Title: miaB tRNA-2-methylthio-N(6)-dimethylallyladenosine synthase in Escherichia coli

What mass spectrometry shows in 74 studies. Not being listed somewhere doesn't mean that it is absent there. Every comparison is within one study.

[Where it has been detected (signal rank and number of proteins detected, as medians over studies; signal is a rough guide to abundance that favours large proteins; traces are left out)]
* cultured cells (Escherichia coli with Escherichia virus T7); #290 of 2700 (1 study)
* cultured cells (Escherichia coli with Piromyces finnis); #280 of 1600 (1 study)
* cultured cells (Escherichia coli with Eggerthella lenta); #320 of 1300 (1 study)
* cultured cells (Escherichia coli with Escherichia phage hildybeyeler); #440 of 2400 (1 study)
* cultured cells; #450 of 1700 (61 studies, middle half 300 to 630)
* biofilm; #790 of 2100 (2 studies, 780 to 800)
* adhered cells; #540 of 950 (1 study)
* SNU-C5 cells (Homo sapiens with Escherichia coli); #6100 of 9100 (1 study)

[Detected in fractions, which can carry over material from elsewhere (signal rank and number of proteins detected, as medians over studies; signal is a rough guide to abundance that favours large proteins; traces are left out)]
* culture medium (Escherichia phage lambda with Escherichia coli); #240 of 1500 (1 study)
* cultured cells, 30S ribosomal particles; #200 of 1000 (1 study)
* cultured cells, 20S particles; #240 of 1100 (1 study)
* cultured cells, insoluble fraction; #240 of 1100 (1 study)
* cultured cells, membrane vesicles, gradient fraction 10; #320 of 1100 (1 study)
* cultured cells, membrane vesicles; #410 of 1500 (1 study)
* cultured cells, membrane vesicles, gradient fraction 11; #490 of 1900 (1 study)
* cultured cells, membrane vesicles, gradient fraction 8; #510 of 2000 (1 study)

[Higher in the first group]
* Escherichia coli K-12 cells growing in LB; 45 min outgrowth vs stationary phase (0 min): 4.3× (n=2)
* Escherichia coli K-12 cells growing in LB; 90 min outgrowth vs stationary phase (0 min): 8.8× (n=2)
* Escherichia coli ATCC 25922 grown to early stationary phase in Mueller-Hinton broth; nitroxoline-resistant mutant M10 vs wild type: 1.8× (n=4)
* Escherichia coli K-12 MG1655 cultures; 5x rnpA49 amplification vs rnpA49 parent, both at 40 C: 1.3× (n=2)
* Escherichia coli BW25113 cells grown anaerobically in LB with nitrate; tusA deletion vs wild type: 3.7× (n=3)
* Escherichia coli BW25113 cells grown anaerobically in LB with nitrate; mnmA deletion vs wild type: 2.5× (n=3)
* Escherichia coli ATCC 25922 cells grown in LB to early stationary phase; corramycin (0.125x MIC) vs DMSO: 1.9× (n=4)
* engineered formatotrophic Escherichia coli K4 strains carrying the mevalonate pathway plasmid; evolved K4Me2 vs K4e parental strain, during mevalonate production: 3.9× (n=4)
* Escherichia coli BW25113 cells grown in M9 minimal medium; glucose plus casamino acids vs glucose only, wild type: 1.7× (n=3)
* Escherichia coli BW25113 cells grown in M9 minimal medium; glucose plus casamino acids vs glucose only, argR deletion: 1.7× (n=3)
* Escherichia coli cells grown in M9 minimal medium; glucose plus casamino acids vs glucose only, strain LY177: 1.8× (n=3)
* human SNU-C5 colorectal cancer cells; EPEC-1 infection (2 h) vs uninfected: 18× (n=2)
* human SNU-C5 colorectal cancer cells; EPEC-2 infection (2 h) vs uninfected: 13× (n=2)
* human SNU-C5 colorectal cancer cells; EPEC-1 TirAA infection (2 h) vs uninfected: 21× (n=2)

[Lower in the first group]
* Escherichia coli K-12 cells; editing-deficient IleRS vs wild-type IleRS, both with clpB deletion and norvaline added: 1.9× (n=4)
* Escherichia coli K-12 cells; norvaline added vs no addition, editing-deficient IleRS with clpB deletion: 2× (n=4)
* uropathogenic Escherichia coli CFT073 cells grown in MOPS glucose minimal medium; fur deletion vs wild type, anaerobic growth: 2.3× (n=3)
* Escherichia coli K-12 MG1655 cells grown in MOPS glucose minimal medium; fur deletion vs wild type, anaerobic growth: 2.6× (n=3)
* Escherichia coli K-12 MG1655 cells grown in MOPS glucose minimal medium; fur deletion vs wild type, aerobic growth: 3.5× (n=3)
* Escherichia coli K-12 DH5α cells grown in M9LB medium; early stationary phase vs exponential phase: 2.2× (n=3)
* OOPS interphase (protein-RNA adducts) from UV-cross-linked Escherichia coli K-12 DH5α cells grown in M9LB medium; early stationary phase vs exponential phase: 1.7× (n=3)
* Escherichia coli K-12 MG1655 cells grown in Gutnick minimal medium and nitrogen-starved for 24 h; sdsR deletion vs wild type: 1.3× (n=3)
* Escherichia coli K-12 MG1655 cells grown in Gutnick minimal medium and nitrogen-starved for 24 h; hfq deletion vs wild type: 1.6× (n=3)
* Escherichia coli BW25113 cells grown anaerobically in LB with nitrate; 2,2'-dipyridyl (iron chelation) vs no chelator, in tusA deletion: 4.8× (n=3)
* engineered formatotrophic Escherichia coli K4 strains; evolved K4Me1 vs K4e parental strain: 16× (n=3)
* engineered formatotrophic Escherichia coli K4 strains; evolved K4Me2 vs K4e parental strain: 6.9× (n=3)
* Escherichia coli BW25113 cells grown in Mueller Hinton broth, stationary phase; tolC ybjP double deletion vs wild type, stationary phase: 1.5× (n=3)

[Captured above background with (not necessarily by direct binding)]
* probe-labelled Escherichia coli K-12 cells, avidin pull-down; probe A-PM-P2 50 µM vs DMSO: 4.5× (n=4)
* probe-labelled proteins enriched from live Escherichia coli K12 ΔpdxJ cells; PL6 probe enrichment vs DMSO: 2.9× (n=3)

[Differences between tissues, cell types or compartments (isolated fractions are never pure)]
* Escherichia coli K-12 MG1655 cells grown in LB to early stationary phase; Tris/Triton X-100-soluble fraction vs Tris-soluble fraction: quantified only in Tris-soluble (n=3)